PAD2 – Proteasome subunit alpha type-7-B, Arabidopsis thaliana

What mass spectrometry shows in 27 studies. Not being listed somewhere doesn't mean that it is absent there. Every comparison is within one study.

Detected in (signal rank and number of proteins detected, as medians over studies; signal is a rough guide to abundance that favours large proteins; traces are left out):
• seed; rank 570 of 4600 (2 studies, 280 to 860)
• seedling (Arabidopsis thaliana with Actinacidiphila bryophytorum); rank 630 of 2400 (1 study)
• seedling (Arabidopsis thaliana with Actinacidiphila cocklensis); rank 680 of 2400 (1 study)
• leaf; rank 1100 of 3200 (3 studies, 820 to 2000)
• seedling; rank 1500 of 4800 (8 studies, middle half 680 to 3000)
• whole plant; rank 1500 of 4800 (4 studies, 460 to 2400)
• root; rank 2100 of 6600 (5 studies, 1600 to 3800)

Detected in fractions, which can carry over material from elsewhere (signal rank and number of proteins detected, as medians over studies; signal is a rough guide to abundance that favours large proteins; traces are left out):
• leaf, cell wall; rank 570 of 2300 (1 study)

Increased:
• G. diazotrophicus PAL5 volatiles (21 days) vs no volatiles, in roots of Arabidopsis thaliana seedlings: quantified only in bacterial volatiles (n=3)
• gun1-101 clpc1 double mutant (20 days) vs wild type (11 days), in seedlings of Arabidopsis thaliana Col-0: 1.9-fold (n=3)
• nitrogen starvation vs control with nitrogen, in atg7 knockout, in Arabidopsis thaliana plants: 1.5-fold (n=4)

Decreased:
• 300 mM mannitol vs control, 24 h, in roots of Arabidopsis thaliana Col-0 seedlings: 2-fold (n=4)

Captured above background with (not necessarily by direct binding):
• FLAG-His-ZTL decoy pull-down vs untransformed Col-0 pull-down, in anti-FLAG pull-downs from leaves of Arabidopsis thaliana Col-0 plants: quantified only in ZTL decoy (n=3)
• PAG1 pull-down vs untagged Col-0 control, both without ATP, in affinity purifications from Arabidopsis thaliana seedlings: quantified only in PAG1 no ATP (n=3)
• RPT4a pull-down vs untagged Col-0 control, both without ATP, in affinity purifications from Arabidopsis thaliana seedlings: quantified only in RPT4a no ATP (n=3)
• RPT4b pull-down vs untagged Col-0 control, both without ATP, in affinity purifications from Arabidopsis thaliana seedlings: quantified only in RPT4b no ATP (n=3)
• PAG1 pull-down vs untagged Col-0 control, both with ATP, in affinity purifications from Arabidopsis thaliana seedlings: quantified only in PAG1 +ATP (n=3)
• RPT4a pull-down vs untagged Col-0 control, both with ATP, in affinity purifications from Arabidopsis thaliana seedlings: quantified only in RPT4a +ATP (n=3)
• 3HA-FBW2 pull-down in ago1-27 mutant vs Col-0 control, in anti-HA immunoprecipitates from Arabidopsis thaliana seedlings: quantified only in FBW2 in ago1-27 (n=4)